Title: Oryza sativa LOC_Os11g07680 – Dirigent protein [Q53NP7]

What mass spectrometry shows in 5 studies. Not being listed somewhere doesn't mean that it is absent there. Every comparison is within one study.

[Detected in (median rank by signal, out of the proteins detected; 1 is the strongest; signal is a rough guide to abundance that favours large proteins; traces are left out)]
• leaf [rank 2300 of 7500 (3 studies, 1700 to 4100)]
• shoot (Oryza sativa with Rhizoctonia solani) [rank 2100 of 4300 (1 study)]
• shoot [rank 2100 of 4300 (1 study)]

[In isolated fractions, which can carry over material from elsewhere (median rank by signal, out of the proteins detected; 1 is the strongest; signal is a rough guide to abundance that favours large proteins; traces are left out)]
• leaf, plasma membrane [rank 550 of 2000 (1 study)]